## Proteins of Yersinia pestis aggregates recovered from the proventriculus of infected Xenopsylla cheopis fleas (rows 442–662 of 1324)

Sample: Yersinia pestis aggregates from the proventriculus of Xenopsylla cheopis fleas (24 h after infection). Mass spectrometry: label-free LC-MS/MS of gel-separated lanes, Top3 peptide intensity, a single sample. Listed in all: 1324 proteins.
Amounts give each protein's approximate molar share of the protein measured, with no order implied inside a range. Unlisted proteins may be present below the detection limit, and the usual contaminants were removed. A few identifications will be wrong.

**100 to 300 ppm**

| Gene or accession | Accession | Protein name | Matched species |
| --- | --- | --- | --- |
| aas | Q74RZ6 | Bifunctional protein Aas | Yersinia pestis |
| accA | Q8ZH52 | Acetyl-coenzyme A carboxylase carboxyl transferase subunit alpha | Yersinia pestis |
| actP | Q8ZJ73 | Cation/acetate symporter ActP | Yersinia pestis |
| adgA | A0A3N4AYX8 | Glutamine-dependent NAD(+) synthetase | Yersinia pestis |
| ampM | A0A2S9PB05 | Methionine aminopeptidase | Yersinia pestis |
| apbE | A0A5P8YIW0 | FAD:protein FMN transferase | Yersinia pestis |
| argS | Q8ZEV7 | Arginine--tRNA ligase | Yersinia pestis |
| b0149 | A0A5P8YCB4 | Penicillin-binding protein 1B | Yersinia pestis |
| b2796 | A0A380PMZ3 | Serine transporter | Yersinia pestis |
| b3791 | A0A2U2H0Z1 | Putative lipopolysaccharide biosynthesis protein | Yersinia pestis |
| b4051 | A0A5P8YBW7 | Quinone oxidoreductase | Yersinia pestis |
| bglB | A0A3N4B2U6 | Putative beta-glucosidase | Yersinia pestis |
| carA | Q8ZIL5 | Carbamoyl phosphate synthase small chain | Yersinia pestis |
| cdh | Q8ZA34 | CDP-diacylglycerol pyrophosphatase | Yersinia pestis |
| clpA | A0A5P8YGZ0 | ATP-dependent Clp protease ATP-binding subunit | Yersinia pestis |
| clpX | Q8ZC66 | ATP-dependent Clp protease ATP-binding subunit ClpX | Yersinia pestis |
| cstA | Q0WET2 | Putative carbon starvation protein A | Yersinia pestis |
| dacC | A0A384LK85 | Serine-type D-Ala-D-Ala carboxypeptidase | Yersinia pestis |
| dapA | Q8ZCD0 | 4-hydroxy-tetrahydrodipicolinate synthase | Yersinia pestis |
| dcrB | Q0WAI7 | Putative lipoprotein | Yersinia pestis |
| dkgA | Q8ZI40 | Methylglyoxal reductase DkgA | Yersinia pestis |
| dksA | A0A380PHJ8 | DnaK suppressor protein homologue | Yersinia pestis |
| dmsA | A0A3N4B5I0 | Anaerobic dimethyl sulfoxide reductase chain A | Yersinia pestis |
| dnaJ | Q8ZIM6 | Chaperone protein DnaJ | Yersinia pestis |
| dnaN | A0A5P8YAE3 | Beta sliding clamp | Yersinia pestis |
| dppA | A0A5P8YAX4 | Periplasmic dipeptide transport protein | Yersinia pestis |
| efp | Q8ZIY0 | Elongation factor P | Yersinia pestis |
| fabF | A0A3N4B474 | 3-oxoacyl-[acyl-carrier-protein] synthase 2 | Yersinia pestis |
| fadD | Q8ZES9 | Long-chain-fatty-acid--CoA ligase | Yersinia pestis |
| fliY | Q0WFU8 | Putative cystine-binding periplasmic protein | Yersinia pestis |
| folE | Q8ZG15 | GTP cyclohydrolase 1 | Yersinia pestis |
| frr | Q8ZH63 | Ribosome-recycling factor | Yersinia pestis |
| fur | P33086 | Ferric uptake regulation protein | Yersinia pestis |
| galK | Q8ZGY3 | Galactokinase | Yersinia pestis |
| glmM | Q8ZBB8 | Phosphoglucosamine mutase | Yersinia pestis |
| glnS | Q8ZDD9 | Glutamine--tRNA ligase | Yersinia pestis |
| gloA | A0A2U2GW98 | Aldoketomutase | Yersinia pestis |
| glpF | Q7CLC8 | Glycerol uptake facilitator protein | Yersinia pestis |
| gltL | Q7CJV1 | Putative glutamate/aspartate transport ATP-binding protein | Yersinia pestis |
| glyQ | Q8Z9W6 | Glycine--tRNA ligase alpha subunit | Yersinia pestis |
| glyS | Q8Z9W7 | Glycine--tRNA ligase beta subunit | Yersinia pestis |
| gor | A0A5P8YLU9 | Glutathione reductase | Yersinia pestis |
| gpmI | Q8ZJN0 | 2,3-bisphosphoglycerate-independent phosphoglycerate mutase | Yersinia pestis |
| gpt | Q8ZC05 | Xanthine-guanine phosphoribosyltransferase | Yersinia pestis |
| grcA | Q8ZD84 | Autonomous glycyl radical cofactor | Yersinia pestis |
| greA | Q8ZBB3 | Transcription elongation factor GreA | Yersinia pestis |
| hemH | Q8ZC98 | Ferrochelatase | Yersinia pestis |
| hemX | A0A3N4B8G9 | Putative uroporphyrin-III C-methyltransferase | Yersinia pestis |
| hmsR | Q0WFJ6 | Poly-beta-1,6-N-acetyl-D-glucosamine synthase | Yersinia pestis |
| hmsS | P74989 | Haemin storage system, HmsS protein | Yersinia pestis |
| hmuR | Q56989 | Hemin receptor | Yersinia pestis |
| hslV | Q8ZJJ4 | ATP-dependent protease subunit HslV | Yersinia pestis |
| ilvE | A0A380PG00 | Branched-chain-amino-acid aminotransferase | Yersinia pestis |
| infB | Q8ZBC2 | Translation initiation factor IF-2 | Yersinia pestis |
| irp2 | A0A3N4B635 | Yersiniabactin biosynthetic protein | Yersinia pestis |
| irp3 | A0A380PDG6 | Yersiniabactin biosynthetic protein YbtU | Yersinia pestis |
| kdgR | A0A380PDT4 | IclR-family transcriptional regulatory protein | Yersinia pestis |
| lepB | A0A380PM08 | Signal peptidase I | Yersinia pestis |
| lgt | Q8ZHV0 | Phosphatidylglycerol--prolipoprotein diacylglyceryl transferase | Yersinia pestis |
| lolA | Q8ZGC6 | Outer-membrane lipoprotein carrier protein | Yersinia pestis |
| lptE | Q7CJV2 | LPS-assembly lipoprotein LptE | Yersinia pestis |
| lpxA | Q8ZH56 | Acyl-[acyl-carrier-protein]--UDP-N-acetylglucosamine O-acyltransferase | Yersinia pestis |
| luxS | Q8ZBU3 | S-ribosylhomocysteine lyase | Yersinia pestis |
| malF | Q74RF9 | Maltose/maltodextrin transport system permease protein MalF | Yersinia pestis |
| manA | A0A5P8YFI9 | Mannose-6-phosphate isomerase | Yersinia pestis |
| metG | Q8ZG01 | Methionine--tRNA ligase | Yersinia pestis |
| msbA | Q8ZGA9 | ATP-dependent lipid A-core flippase | Yersinia pestis |
| nagE | A0A5P8YI44 | Pts system, N-acetylglucosamine-specific IIABC component | Yersinia pestis |
| nanM | Q7CI10 | N-acetylneuraminate epimerase | Yersinia pestis |
| nlpD | Q7CKC8 | Lipoprotein | Yersinia pestis |
| nlpI | Q7CKI5 | Lipoprotein NlpI | Yersinia pestis |
| NOV44267.1 | NOV44267.1 | putative 60s ribosomal protein l11 | Xenopsylla cheopis |
| NOV44447.1 | NOV44447.1 | putative puromycin-sensitive aminopeptidase, partial | Xenopsylla cheopis |
| NOV44675.1 | NOV44675.1 | putative 60s ribosomal protein l27, partial | Xenopsylla cheopis |
| NOV44880.1 | NOV44880.1 | putative cyclophilin type peptidyl-prolyl cis-trans isomerase | Xenopsylla cheopis |
| NOV44893.1 | NOV44893.1 | putative juvenile hormone epoxide hydrolase 1-like protein | Xenopsylla cheopis |
| NOV44989.1 | NOV44989.1 | putative histone h1 rhynchosciara americana | Xenopsylla cheopis |
| NOV45043.1 | NOV45043.1 | putative prohibitin | Xenopsylla cheopis |
| NOV45328.1 | NOV45328.1 | putative 40s ribosomal protein | Xenopsylla cheopis |
| NOV45341.1 | NOV45341.1 | putative glycine/serine hydroxymethyltransferase | Xenopsylla cheopis |
| NOV45608.1 | NOV45608.1 | putative 40s ribosomal protein s2 | Xenopsylla cheopis |
| NOV46064.1 | NOV46064.1 | putative alpha-ketoacid-coa transferase | Xenopsylla cheopis |
| NOV46213.1 | NOV46213.1 | putative glutathione s-transferase | Xenopsylla cheopis |
| NOV46665.1 | NOV46665.1 | putative cytochrome c oxidase subunit iv | Xenopsylla cheopis |
| NOV46673.1 | NOV46673.1 | putative ribosomal protein s4 | Xenopsylla cheopis |
| NOV46778.1 | NOV46778.1 | putative superoxide dismutase inorganic ion transport and metabolism | Xenopsylla cheopis |
| NOV46822.1 | NOV46822.1 | putative vacuolar h+-atpase v1 sector subunit a | Xenopsylla cheopis |
| NOV46833.1 | NOV46833.1 | putative 3-oxoacyl coa thiolase | Xenopsylla cheopis |
| NOV46906.1 | NOV46906.1 | putative 3-hydroxyacyl-coa dehydrogenase | Xenopsylla cheopis |
| NOV47040.1 | NOV47040.1 | putative 40s ribosomal protein s16 | Xenopsylla cheopis |
| NOV47285.1 | NOV47285.1 | putative heat shock protein 83 | Xenopsylla cheopis |
| NOV47438.1 | NOV47438.1 | putative hemocyanin, partial | Xenopsylla cheopis |
| NOV47554.1 | NOV47554.1 | putative 40s ribosomal protein s3-a | Xenopsylla cheopis |
| NOV47629.1 | NOV47629.1 | putative malate dehydrogenase, partial | Xenopsylla cheopis |
| NOV47670.1 | NOV47670.1 | putative transketolase | Xenopsylla cheopis |
| NOV47760.1 | NOV47760.1 | putative actin depolymerizing factor | Xenopsylla cheopis |
| NOV47813.1 | NOV47813.1 | putative small heat shock protein 22.1 grapholita molesta | Xenopsylla cheopis |
| NOV47936.1 | NOV47936.1 | putative ubiquinone oxidoreductase ndufb9/b22 subunit | Xenopsylla cheopis |
| NOV47965.1 | NOV47965.1 | putative 5' nucleotidase, partial | Xenopsylla cheopis |
| NOV48018.1 | NOV48018.1 | putative 3-oxoacyl coa thiolase | Xenopsylla cheopis |
| NOV48030.1 | NOV48030.1 | putative transaldolase | Xenopsylla cheopis |
| NOV48111.1 | NOV48111.1 | putative trypsin-like serine protease, partial | Xenopsylla cheopis |
| NOV48165.1 | NOV48165.1 | putative aspartate aminotransferase/glutamic oxaloacetic transaminase aat1/got2, partial | Xenopsylla cheopis |
| NOV48788.1 | NOV48788.1 | putative cytosol aminopeptidase isoform x2 | Xenopsylla cheopis |
| NOV48857.1 | NOV48857.1 | putative metallopeptidase family m24, partial | Xenopsylla cheopis |
| NOV49054.1 | NOV49054.1 | putative multifunctional chaperone 14-3-3 family, partial | Xenopsylla cheopis |
| NOV49074.1 | NOV49074.1 | putative isovaleryl-coa dehydrogenase, partial | Xenopsylla cheopis |
| NOV49099.1 | NOV49099.1 | putative nad-dependent malate dehydrogenase | Xenopsylla cheopis |
| NOV49511.1 | NOV49511.1 | putative 60s ribosomal protein l10a | Xenopsylla cheopis |
| NOV49624.1 | NOV49624.1 | putative isovaleryl-coa dehydrogenase | Xenopsylla cheopis |
| NOV49638.1 | NOV49638.1 | putative regulatory protein mlp | Xenopsylla cheopis |
| NOV49650.1 | NOV49650.1 | putative nadp-dependent isocitrate dehydrogenase | Xenopsylla cheopis |
| NOV49728.1 | NOV49728.1 | putative aldehyde dehydrogenase | Xenopsylla cheopis |
| NOV49753.1 | NOV49753.1 | putative 60s acidic ribosomal protein p0 | Xenopsylla cheopis |
| NOV49899.1 | NOV49899.1 | putative conserved secreted protein precursor | Xenopsylla cheopis |
| NOV49903.1 | NOV49903.1 | putative til domain protein | Xenopsylla cheopis |
| NOV49948.1 | NOV49948.1 | putative peptidoglycan recognition protein | Xenopsylla cheopis |
| NOV50250.1 | NOV50250.1 | putative trypsin-like serine protease | Xenopsylla cheopis |
| NOV50268.1 | NOV50268.1 | putative peptidyl-prolyl cis-trans isomerase | Xenopsylla cheopis |
| NOV50372.1 | NOV50372.1 | putative enzyme that catalyze nonsubstrate specific conversion | Xenopsylla cheopis |
| NOV50607.1 | NOV50607.1 | putative cytochrome b-c1 complex subunit 2 mitochondrial | Xenopsylla cheopis |
| NOV50934.1 | NOV50934.1 | putative trypsin-like serine protease | Xenopsylla cheopis |
| NOV51125.1 | NOV51125.1 | putative ecdysteroid-regulated 16 kda protein | Xenopsylla cheopis |
| NOV51500.1 | NOV51500.1 | putative angiotensin i-converting enzyme | Xenopsylla cheopis |
| NOV51654.1 | NOV51654.1 | putative lysosomal & prostatic acid phosphatase | Xenopsylla cheopis |
| NOV51686.1 | NOV51686.1 | putative udp-glucoronosyl and udp-glucosyl transferase | Xenopsylla cheopis |
| NOV51773.1 | NOV51773.1 | putative hemolymph juvenile hormone binding protein | Xenopsylla cheopis |
| NOV51785.1 | NOV51785.1 | putative translation elongation factor 2/ribosome bioproteinsis protein ria1 | Xenopsylla cheopis |
| NOV51873.1 | NOV51873.1 | hypothetical protein | Xenopsylla cheopis |
| NOV51906.1 | NOV51906.1 | putative calreticulin | Xenopsylla cheopis |
| nqrB | Q8ZBZ1 | Na(+)-translocating NADH-quinone reductase subunit B | Yersinia pestis |
| nuoA | Q0WDX2 | NADH-quinone oxidoreductase subunit A | Yersinia pestis |
| nuoH | Q8ZDL3 | NADH-quinone oxidoreductase subunit H | Yersinia pestis |
| nusA | A0A2U2H043 | N utilization substance protein A | Yersinia pestis |
| opdA | A0A2S9PKI3 | Oligopeptidase A | Yersinia pestis |
| oppA | A0A2S9PBR0 | Periplasmic oligopeptide-binding protein | Yersinia pestis |
| panD | Q8ZBK6 | Aspartate 1-decarboxylase | Yersinia pestis |
| pdxJ | Q8ZCP4 | Pyridoxine 5'-phosphate synthase | Yersinia pestis |
| pepB | P58475 | Peptidase B | Yersinia pestis |
| pepP | A0A2S9PFE9 | Proline-specific aminopeptidase | Yersinia pestis |
| pepT | Q8ZFR0 | Peptidase T | Yersinia pestis |
| pgl | Q8ZGX4 | 6-phosphogluconolactonase | Yersinia pestis |
| pgm | A0A5P8YI21 | Phosphoglucomutase | Yersinia pestis |
| pheT | Q8ZDX1 | Phenylalanine--tRNA ligase beta subunit | Yersinia pestis |
| phoP | P74992 | PhoP protein | Yersinia pestis |
| pldA | A0A0H2W6M6 | Phospholipase A1 | Yersinia pestis |
| plsB | Q8ZJ18 | Glycerol-3-phosphate acyltransferase | Yersinia pestis |
| pmbA | Q0WAW4 | Putative modulator of DNA gyrase | Yersinia pestis |
| ppc | Q8ZA84 | Phosphoenolpyruvate carboxylase | Yersinia pestis |
| proA | Q8ZC09 | Gamma-glutamyl phosphate reductase | Yersinia pestis |
| proS | Q7CH25 | Proline--tRNA ligase | Yersinia pestis |
| pta | Q7CJ96 | Phosphate acetyltransferase | Yersinia pestis |
| ptrB | A0A3N4B1S3 | Oligopeptidase B | Yersinia pestis |
| purF | A0A2S9PI87 | Amidophosphoribosyltransferase | Yersinia pestis |
| purH | Q8ZAR3 | Bifunctional purine biosynthesis protein PurH | Yersinia pestis |
| purL | Q8ZCQ2 | Phosphoribosylformylglycinamidine synthase | Yersinia pestis |
| pykA | A0A5P8YFJ9 | Pyruvate kinase | Yersinia pestis |
| pyrG | Q8ZBN1 | CTP synthase | Yersinia pestis |
| pyrH | Q8ZH64 | Uridylate kinase | Yersinia pestis |
| rbsK | A0A5P8YL22 | Ribokinase | Yersinia pestis |
| rdgC | Q8ZC18 | Recombination-associated protein RdgC | Yersinia pestis |
| recA | P37858 | Protein RecA | Yersinia pestis |
| ribH | Q8ZC41 | 6,7-dimethyl-8-ribityllumazine synthase | Yersinia pestis |
| rluD | Q8ZBV7 | Ribosomal large subunit pseudouridine synthase D | Yersinia pestis |
| rph | Q8ZJP8 | Ribonuclease PH | Yersinia pestis |
| rpiA1 | Q8ZHH8 | Ribose-5-phosphate isomerase A 1 | Yersinia pestis |
| rplC | Q8ZJA9 | Large ribosomal subunit protein uL3 | Yersinia pestis |
| rplI | Q8ZB84 | Large ribosomal subunit protein bL9 | Yersinia pestis |
| rplV | Q8ZJA7 | Large ribosomal subunit protein uL22 | Yersinia pestis |
| rplW | P69963 | Large ribosomal subunit protein uL23 | Yersinia pestis |
| rraA | Q8ZJJ7 | Regulator of ribonuclease activity A | Yersinia pestis |
| suhB | A0A3N4B1Q0 | Inositol-1-monophosphatase | Yersinia pestis |
| supX | A0A2S9PM60 | Omega-protein | Yersinia pestis |
| tbpA | A0A5P8YMD2 | Thiamine-binding periplasmic protein | Yersinia pestis |
| tdh | Q8ZJN2 | L-threonine 3-dehydrogenase | Yersinia pestis |
| terB | A0A2U2H194 | Tellurite resistance protein | Yersinia pestis |
| terZ | A0A5P8YBN8 | Tellurium resistance protein | Yersinia pestis |
| thyA | Q8ZHV1 | Thymidylate synthase | Yersinia pestis |
| tolQ | A0A380PN31 | TolQ colicin import protein | Yersinia pestis |
| tyrS | Q8ZE20 | Tyrosine--tRNA ligase | Yersinia pestis |
| upp | Q8ZCX9 | Uracil phosphoribosyltransferase | Yersinia pestis |
| ureE | Q9ZFR8 | Urease accessory protein UreE | Yersinia pestis |
| uspA | Q8ZA49 | Universal stress protein A | Yersinia pestis |
| wecC | Q8ZAE4 | UDP-N-acetyl-D-mannosamine dehydrogenase | Yersinia pestis |
| xylA | Q8Z9Z1 | Xylose isomerase | Yersinia pestis |
| yajG | A0A5P8YJ94 | Putative lipoprotein | Yersinia pestis |
| ybtS | Q9Z396 | Putative salicylate synthetase | Yersinia pestis |
| yghU | A0A0H2W875 | Putative glutathione S-transferase | Yersinia pestis |
| yjcD | A0A5P8YK58 | Putative xanthine/uracil permease | Yersinia pestis |
| YPO0164 | A0A2U2H2G1 | Putative membrane receptor protein | Yersinia pestis |
| YPO0186 | A0A3N4B1G9 | Putative sugar transferase | Yersinia pestis |
| YPO0252 | A0A2U2GZB3 | Putative membrane protein | Yersinia pestis |
| YPO0424 | A0A3N4B192 | Putative pectinesterase | Yersinia pestis |
| YPO0585 | A0A3N4BJF6 | Putative MocA-family oxidoreductase | Yersinia pestis |
| YPO0625 | A0A5P8YK04 | SRPBCC family protein | Yersinia pestis |
| YPO0678 | A0A3N4B7Q7 | Putative iron-containing alcohol dehydrogenase | Yersinia pestis |
| YPO0699 | A0A380PNG4 | Fimbrial chaperone protein | Yersinia pestis |
| YPO0898 | Q7CGT3 | tRNA-modifying protein YgfZ | Yersinia pestis |
| YPO0956 | Q0WI86 | Putative hydroxamate-type ferrisiderophore receptor | Yersinia pestis |
| YPO0959 | A0A5P8YCJ9 | Putative sugar ABC transporter periplasmic binding protein | Yersinia pestis |
| YPO1242 | Q0WHG7 | Putative bacteriophage tail sheath protein | Yersinia pestis |
| YPO1610 | Q7CJ16 | Putative shikimate dehydrogenase | Yersinia pestis |
| YPO1784 | A0A5P8YE64 | Putative copper resistance protein | Yersinia pestis |
| YPO1940 | Q9ZC50 | Putative membrane protein | Yersinia pestis |
| YPO1942 | Q9ZC52 | 102 kbases unstable region: from 1 to 119443 | Yersinia pestis |
| YPO2124 | A0A2S9PCT4 | Hypothetical phage protein | Yersinia pestis |
| YPO2163 | A0A3N4B4P6 | Putative NAD(P)H nitroreductase | Yersinia pestis |
| YPO2174 | A0A3N4BF92 | UDP-glucose 6-dehydrogenase | Yersinia pestis |
| YPO2259 | A0A3N4BF22 | Putative oxidoreductase | Yersinia pestis |
| YPO2305 | A0A5P8YGX8 | Putative exported protein | Yersinia pestis |
| YPO2310 | A0A5P8YGR5 | Metal-dependent carboxypeptidase | Yersinia pestis |
| YPO2563 | Q8ZDJ9 | UPF0304 protein YPO2563/y1624/YP_2374 | Yersinia pestis |
| YPO2660 | A0A2U2H355 | Putative solute-binding protein | Yersinia pestis |
| YPO2745 | A0A380PKZ5 | Uncharacterized protein | Yersinia pestis |
| YPO3050 | A0A380PEK2 | Putative exported protein | Yersinia pestis |
| YPO3151 | A0A3N4BCC0 | Uncharacterized protein | Yersinia pestis |
| YPO3528 | A0A5P8YBR1 | Putative exported protein | Yersinia pestis |
| YPO3633 | A0A0H2WA24 | Autoinducer 2-binding protein LsrB | Yersinia pestis |
| YPO3681 | A0A380PI54 | Putative insecticial toxin | Yersinia pestis |
| YPO3967 | A0A5P8YAY3 | Phosphate transporter | Yersinia pestis |
| YPO4037 | A0A380PID0 | Sugar-binding periplasmic protein | Yersinia pestis |